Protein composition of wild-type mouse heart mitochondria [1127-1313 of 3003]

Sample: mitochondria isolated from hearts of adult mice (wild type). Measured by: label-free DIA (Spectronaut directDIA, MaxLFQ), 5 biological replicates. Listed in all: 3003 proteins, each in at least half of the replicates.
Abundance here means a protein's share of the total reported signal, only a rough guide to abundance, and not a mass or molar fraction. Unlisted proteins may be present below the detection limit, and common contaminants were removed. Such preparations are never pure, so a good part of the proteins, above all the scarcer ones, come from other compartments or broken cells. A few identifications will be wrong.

rank	gene	name	abundance (ppm)	found in	usual location
1127	Entpd2	Ectonucleoside triphosphate diphosphohydrolase 2	7.8	5/5	cell membrane
1128	Coq2	4-hydroxybenzoate polyprenyltransferase, mitochondrial	7.7	5/5	mitochondrion
1129	Rnh1	Ribonuclease inhibitor	7.7	5/5	cytoplasm and nucleus
1130	Cnnm1	Metal transporter CNNM1	7.7	5/5	cell membrane
1131	Myl12b	Myosin regulatory light chain 12B	7.7	5/5	
1132	Akr1e2	1,5-anhydro-D-fructose reductase	7.7	5/5	cytoplasm
1133	Tln2	Talin-2	7.7	5/5	cytoplasm and cell junction
1134	Etf1	Eukaryotic peptide chain release factor subunit 1	7.6	5/5	cytoplasm
1135	Abhd18	Protein ABHD18	7.6	5/5	secreted
1136	Iah1	Isoamyl acetate-hydrolyzing esterase 1 homolog	7.6	5/5	
1137	Nt5dc2	5'-nucleotidase domain-containing 2	7.6	5/5	
1138	Lrrc57	Leucine-rich repeat-containing protein 57	7.6	5/5	membrane
1139	Preb	Guanine nucleotide-exchange factor SEC12	7.5	5/5	endoplasmic reticulum and nucleus
1140	Por	NADPH--cytochrome P450 reductase	7.5	5/5	endoplasmic reticulum
1141	Mup18/Mup17/Mup6/…	Major urinary protein 18	7.5	5/5	secreted
1142	Serpinb6	Serpin B6	7.4	5/5	cytoplasm
1143	Dnajc15	DnaJ homolog subfamily C member 15	7.4	5/5	mitochondrion
1144	Farsa	Phenylalanine--tRNA ligase alpha subunit	7.4	5/5	cytoplasm
1145	Mgme1	Mitochondrial genome maintenance exonuclease 1	7.3	5/5	mitochondrion
1146	Galm	Galactose mutarotase	7.3	5/5	cytoplasm
1147	Gps1	COP9 signalosome complex subunit 1	7.3	5/5	cytoplasm and nucleus
1148	Jph2	Junctophilin-2	7.3	5/5	cell membrane and sarcoplasmic reticulum membrane
1149	Nqo2	Ribosyldihydronicotinamide dehydrogenase [quinone]	7.3	5/5	cytoplasm
1150	Myoz2	Myozenin-2	7.3	5/5	cytoplasm and myofibril
1151	Kpnb1	Importin subunit beta-1	7.3	5/5	cytoplasm and nucleus
1152	Anxa4	Annexin A4	7.3	5/5	zymogen granule membrane
1153	Micu2	Calcium uptake protein 2, mitochondrial	7.3	5/5	mitochondrion
1154	Qars1	Glutamine--tRNA ligase	7.3	5/5	cytoplasm and cytosol
1155	Gdpd1	Lysophospholipase D GDPD1	7.2	5/5	cytoplasm and membrane
1156	Hspa12b	Heat shock 70 kDa protein 12B	7.2	5/5	
1157	Sorbs1	Sorbin and SH3 domain-containing protein 1	7.2	5/5	cell junction and adherens junction
1158	Plgrkt	Plasminogen receptor (KT)	7.2	5/5	cell membrane
1159	Ube2k	Ubiquitin-conjugating enzyme E2 K	7.2	5/5	cytoplasm
1160	Polg2	DNA polymerase subunit gamma-2	7.2	5/5	mitochondrion
1161	Sdhaf3	Succinate dehydrogenase assembly factor 3, mitochondrial	7.2	5/5	mitochondrion
1162	Fth1	Ferritin heavy chain	7.1	5/5	cytoplasm and cytoplasmic vesicle
1163	Nudt13	NAD(P)H pyrophosphatase NUDT13, mitochondrial	7.1	5/5	mitochondrion
1164	Dhrs7c	Dehydrogenase/reductase SDR family member 7C	7.1	5/5	sarcoplasmic reticulum membrane
1165	Srsf3	Serine/arginine-rich splicing factor 3	7.1	5/5	nucleus and cytoplasm
1166	Ddx1	ATP-dependent RNA helicase DDX1	7.1	5/5	nucleus and cytoplasm
1167	Glo1	Lactoylglutathione lyase	7.1	5/5	
1168	Lipt1	Lipoyl amidotransferase LIPT1, mitochondrial	7.1	5/5	mitochondrion
1169	Alad	Delta-aminolevulinic acid dehydratase	7.1	5/5	cytoplasm and cytosol
1170	Surf1	Surfeit locus protein 1	7	5/5	mitochondrion
1171	Mybphl	Myosin-binding protein H-like	7	5/5	cytoplasm and myofibril
1172	Timm23	Mitochondrial import inner membrane translocase subunit Tim23	7	5/5	mitochondrion
1173	Ptrh2	Peptidyl-tRNA hydrolase 2, mitochondrial	7	5/5	mitochondrion
1174	Kng1	Kininogen-1	7	5/5	secreted and extracellular space
1175	Rnpep	Aminopeptidase B	7	5/5	secreted
1176	Ror2	Tyrosine-protein kinase transmembrane receptor ROR2	7	5/5	cell membrane
1177	Manba	Beta-mannosidase	7	5/5	lysosome
1178	Ezr	Ezrin	7	5/5	apical cell membrane and cell projection
1179	Mtrf1	Peptide chain release factor 1, mitochondrial	7	5/5	mitochondrion
1180	Lman1	Protein ERGIC-53	6.9	5/5	endoplasmic reticulum and Golgi
1181	Ggct	Gamma-glutamylcyclotransferase	6.9	5/5	
1182	Apmap	Adipocyte plasma membrane-associated protein	6.9	5/5	membrane
1183	Tmem109	Voltage-gated monoatomic cation channel TMEM109	6.9	5/5	nucleus and endoplasmic reticulum
1184	Fastk	Fas-activated serine/threonine kinase	6.9	5/5	mitochondrion
1185	Srsf1	Serine/arginine-rich splicing factor 1	6.9	5/5	cytoplasm and nucleus
1186	Mrpl27	Large ribosomal subunit protein bL27m	6.9	5/5	mitochondrion
1187	Fus	RNA-binding protein FUS	6.9	5/5	nucleus
1188	Clic4	Chloride intracellular channel protein 4	6.8	5/5	cytoplasm and cytoskeleton
1189	Pafah1b1	Platelet-activating factor acetylhydrolase IB subunit beta	6.8	5/5	cytoplasm and cytoskeleton
1190	Pdk3	[Pyruvate dehydrogenase (acetyl-transferring)] kinase isozyme 3, mitochondrial	6.8	5/5	mitochondrion
1191	Cdc42	Cell division control protein 42 homolog	6.8	5/5	cell membrane and midbody
1192	F13a1	Coagulation factor XIII A chain	6.8	5/5	cytoplasm and secreted
1193	Pin4	Peptidyl-prolyl cis-trans isomerase NIMA-interacting 4	6.8	5/5	nucleus and nucleolus
1194	Ahcy	Adenosylhomocysteinase	6.7	5/5	cytoplasm and melanosome
1195	Myadm	Myeloid-associated differentiation marker	6.7	5/5	membrane
1196	Wars1	Tryptophan--tRNA ligase, cytoplasmic	6.7	5/5	cytoplasm
1197	Mtap	S-methyl-5'-thioadenosine phosphorylase	6.7	5/5	cytoplasm and nucleus
1198	Atp2b4	Plasma membrane calcium-transporting ATPase 4	6.7	5/5	membrane and cell projection
1199	Kif5b	Kinesin-1 heavy chain	6.7	5/5	cytoplasm and cytoskeleton
1200	Hax1	HCLS1-associated protein X-1	6.7	5/5	mitochondrion and endoplasmic reticulum
1201	Rps17	Small ribosomal subunit protein eS17	6.6	5/5	cytoplasm and nucleus
1202	Plbd1	Phospholipase B-like 1	6.6	5/5	lysosome
1203	Plin3	Perilipin-3	6.6	5/5	lipid droplet and endosome membrane
1204	Vwf	von Willebrand factor	6.6	5/5	secreted and extracellular space
1205	Tmx1	Thioredoxin-related transmembrane protein 1	6.6	5/5	endoplasmic reticulum and mitochondrion
1206	Jaml	Junctional adhesion molecule-like	6.6	5/5	cell membrane and cell junction
1207	Ehhadh	Peroxisomal bifunctional enzyme	6.5	5/5	peroxisome
1208	Lars1	Leucine--tRNA ligase, cytoplasmic	6.5	5/5	cytoplasm
1209	Abhd16a	Phosphatidylserine lipase ABHD16A	6.5	5/5	membrane
1210	Smpd1	Sphingomyelin phosphodiesterase	6.5	5/5	lysosome and lipid droplet
1211	Tmx4	Thioredoxin-related transmembrane protein 4	6.5	5/5	nucleus and endoplasmic reticulum
1212	Clic1	Chloride intracellular channel protein 1	6.5	5/5	nucleus and cytoplasm
1213	Snd1	Staphylococcal nuclease domain-containing protein 1	6.4	5/5	cytoplasm and nucleus
1214	Metap1d	Methionine aminopeptidase 1D, mitochondrial	6.4	5/5	mitochondrion
1215	Lyrm4	LYR motif-containing protein 4	6.4	5/5	mitochondrion and nucleus
1216	Atp1b3	Sodium/potassium-transporting ATPase subunit beta-3	6.4	5/5	apical cell membrane and basolateral cell membrane
1217	Gbe1	1,4-alpha-glucan-branching enzyme	6.4	5/5	
1218	Cmpk2	UMP-CMP kinase 2, mitochondrial	6.4	5/5	mitochondrion
1219	Sbds	Ribosome maturation protein SBDS	6.4	5/5	cytoplasm and nucleus
1220	Ahnak	AHNAK nucleoprotein (desmoyokin)	6.4	5/5	
1221	Ighg1	Ig gamma-1 chain C region, membrane-bound form	6.4	5/5	cell membrane
1222	Gba1	Lysosomal acid glucosylceramidase	6.3	5/5	lysosome
1223	Phyh	Phytanoyl-CoA dioxygenase, peroxisomal	6.3	5/5	peroxisome
1224	Hsd11b1	11-beta-hydroxysteroid dehydrogenase 1	6.3	5/5	endoplasmic reticulum
1225	Htatip2	Protein HTATIP2	6.3	5/5	cytoplasm
1226	Fyco1	FYVE and coiled-coil domain-containing protein 1	6.3	5/5	cytoplasmic vesicle and autophagosome
1227	Psmd1	26S proteasome non-ATPase regulatory subunit 1	6.3	5/5	
1228	Adamtsl2	ADAMTS-like protein 2	6.2	4/5	secreted
1229	Tomm70	Mitochondrial import receptor subunit TOM70	6.2	5/5	mitochondrion
1230	Eif3c	Eukaryotic translation initiation factor 3 subunit C	6.2	5/5	cytoplasm
1231	Gna11	Guanine nucleotide-binding protein subunit alpha-11	6.2	5/5	cell membrane and cytoplasm
1232	Ank2	Ankyrin-2	6.2	5/5	cytoplasm and cytoskeleton
1233	Iars1	Isoleucine--tRNA ligase, cytoplasmic	6.2	5/5	cytoplasm and cytosol
1234	Ddx17	Probable ATP-dependent RNA helicase DDX17	6.2	5/5	nucleus and nucleolus
1235	Mblac2	Acyl-coenzyme A thioesterase MBLAC2	6.2	5/5	endoplasmic reticulum and cell membrane
1236	Pdap1	28 kDa heat- and acid-stable phosphoprotein	6.2	5/5	
1237	Ywhaq	14-3-3 protein theta	6.2	5/5	cytoplasm
1238	Lmnb2	Lamin-B2	6.2	5/5	nucleus
1239	Npc1	NPC intracellular cholesterol transporter 1	6.2	5/5	late endosome membrane and lysosome
1240	Nif3l1	NIF3-like protein 1	6.1	5/5	cytoplasm and nucleus
1241	Syncrip	Heterogeneous nuclear ribonucleoprotein Q	6.1	5/5	nucleus and nucleoplasm
1242	Ppp2r5a	Serine/threonine-protein phosphatase 2A 56 kDa regulatory subunit alpha isoform	6.1	5/5	cytoplasm and nucleus
1243	Steap3	Metalloreductase STEAP3	6	5/5	endosome membrane
1244	Sec61b	Protein transport protein Sec61 subunit beta	6	5/5	endoplasmic reticulum
1245	Hyou1	Hypoxia up-regulated protein 1	6	5/5	endoplasmic reticulum
1246	Odr4	Protein odr-4 homolog	6	5/5	membrane
1247	Art3	Ecto-ADP-ribosyltransferase 3	6	5/5	cell membrane
1248	Psmc2	26S proteasome regulatory subunit 7	5.9	5/5	cytoplasm
1249	Nqo1	NAD(P)H dehydrogenase [quinone] 1	5.9	5/5	cytoplasm and cytosol
1250	Copa	Coatomer subunit alpha	5.9	5/5	cytoplasm and Golgi
1251	Hspa1b/Hspa1a	Heat shock 70 kDa protein 1B	5.9	5/5	cytoplasm and cytoskeleton
1252	Impa1	Inositol monophosphatase 1	5.9	5/5	cytoplasm
1253	Exoc8	Exocyst complex component 8	5.9	5/5	cytoplasm and perinuclear region
1254	Lzic	Protein LZIC	5.9	5/5	
1255	Fah	Fumarylacetoacetase	5.8	5/5	
1256	Qtrt1	Queuine tRNA-ribosyltransferase catalytic subunit 1	5.8	5/5	cytoplasm and mitochondrion
1257	Ppp2r2a	Serine/threonine-protein phosphatase 2A 55 kDa regulatory subunit B alpha isoform	5.8	5/5	
1258	Gda	Guanine deaminase	5.8	5/5	
1259	Mgll	Monoglyceride lipase	5.8	5/5	cytoplasm and cytosol
1260	Nras	GTPase NRas	5.8	5/5	cell membrane and Golgi
1261	Cryzl2	Quinone oxidoreductase-like protein 2	5.8	5/5	
1262	Ap2a1	AP-2 complex subunit alpha-1	5.8	5/5	cell membrane and membrane
1263	Aldob	Fructose-bisphosphate aldolase B	5.8	5/5	cytoplasm and cytosol
1264	Snrpd3	Small nuclear ribonucleoprotein Sm D3	5.8	5/5	cytoplasm and cytosol
1265	Srprb	Signal recognition particle receptor subunit beta	5.8	5/5	endoplasmic reticulum
1266	Itga2b	Integrin alpha-IIb	5.7	5/5	membrane
1267	Vps26a	Vacuolar protein sorting-associated protein 26A	5.7	5/5	cytoplasm and endosome membrane
1268	Odf2	Outer dense fiber protein 2	5.7	5/5	cytoplasm and cytoskeleton
1269	Timm17b	Mitochondrial import inner membrane translocase subunit Tim17-B	5.7	5/5	mitochondrion
1270	Rab24	Ras-related protein Rab-24	5.7	5/5	cytoplasm and cytosol
1271	Psma2	Proteasome subunit alpha type-2	5.7	5/5	cytoplasm and nucleus
1272	Cand1	Cullin-associated NEDD8-dissociated protein 1	5.6	5/5	cytoplasm and nucleus
1273	Myh1	Myosin-1	5.6	5/5	cytoplasm and myofibril
1274	Thy1	Thy-1 membrane glycoprotein	5.6	5/5	cell membrane
1275	Naalad2	N-acetylated-alpha-linked acidic dipeptidase 2	5.6	5/5	cell membrane
1276	Rps4x	Small ribosomal subunit protein eS4	5.6	5/5	cytoplasm and nucleus
1277	Atp2a3	Sarcoplasmic/endoplasmic reticulum calcium ATPase 3	5.6	5/5	endoplasmic reticulum and sarcoplasmic reticulum membrane
1278	Hnrnpk	Heterogeneous nuclear ribonucleoprotein K	5.6	5/5	cytoplasm and nucleus
1279	Psmd3	26S proteasome non-ATPase regulatory subunit 3	5.6	5/5	
1280	Tardbp	TAR DNA-binding protein 43	5.6	5/5	nucleus and cytoplasm
1281	Nudt2	Bis(5'-nucleosyl)-tetraphosphatase [asymmetrical]	5.5	5/5	
1282	Hdlbp	Vigilin	5.5	5/5	cytoplasm and nucleus
1283	Rsu1	Ras suppressor protein 1	5.5	5/5	
1284	Mrpl3	Large ribosomal subunit protein uL3m	5.5	5/5	mitochondrion
1285	Appl1	DCC-interacting protein 13-alpha	5.5	5/5	early endosome membrane and nucleus
1286	Psap	Prosaposin	5.5	5/5	secreted and lysosome
1287	Cluh	Clustered mitochondria protein homolog	5.5	5/5	cytoplasm and cytoplasmic granule
1288	Ncl	Nucleolin	5.5	5/5	nucleus and nucleolus
1289	Capn2	Calpain-2 catalytic subunit	5.5	5/5	cytoplasm and cell membrane
1290	Tmed5	Transmembrane emp24 domain-containing protein 5	5.5	5/5	endoplasmic reticulum and Golgi
1291	Rps24	Small ribosomal subunit protein eS24	5.4	5/5	cytoplasm and nucleus
1292	QNG1	Queuosine 5'-phosphate N-glycosylase/hydrolase	5.4	5/5	
1293	Ppp1r3a	Protein phosphatase 1 regulatory subunit 3A	5.4	5/5	membrane
1294	Txndc5	Thioredoxin domain-containing protein 5	5.4	5/5	endoplasmic reticulum
1295	Tbcb	Tubulin-folding cofactor B	5.4	5/5	cytoplasm and cytoskeleton
1296	Palld	Palladin	5.4	5/5	cytoplasm and cytoskeleton
1297	Ctnna1	Catenin alpha-1	5.3	5/5	cytoplasm and cytoskeleton
1298	Pusl1	tRNA pseudouridine synthase-like 1	5.3	5/5	
1299	Anpep	Aminopeptidase N	5.3	5/5	cell membrane
1300	Pam16	Mitochondrial import inner membrane translocase subunit TIM16	5.3	5/5	mitochondrion
1301	Psmb2	Proteasome subunit beta type-2	5.3	5/5	cytoplasm and nucleus
1302	Atp2b1	Plasma membrane calcium-transporting ATPase 1	5.3	5/5	cell membrane and basolateral cell membrane
1303	Hnrnpr	Heterogeneous nuclear ribonucleoprotein R	5.3	5/5	
1304	Epb41	Protein 4.1	5.3	5/5	nucleus and cytoplasm
1305	Prkaa2	5'-AMP-activated protein kinase catalytic subunit alpha-2	5.3	5/5	cytoplasm and nucleus
1306	Tmed7	Transmembrane p24-trafficking protein 7	5.3	5/5	
1307	Mtrf1l	Peptide chain release factor 1-like, mitochondrial	5.3	5/5	mitochondrion
1308	Snx1	Sorting nexin-1	5.3	5/5	endosome membrane and Golgi
1309	Ca4	Carbonic anhydrase 4	5.3	5/5	cell membrane
1310	Psma4	Proteasome subunit alpha type-4	5.3	5/5	cytoplasm and nucleus
1311	Tmem126b	Complex I assembly factor TMEM126B, mitochondrial	5.2	5/5	mitochondrion
1312	Prdx2	Peroxiredoxin-2	5.2	5/5	cytoplasm
1313	Pm20d2	Xaa-Arg dipeptidase	5.2	5/5	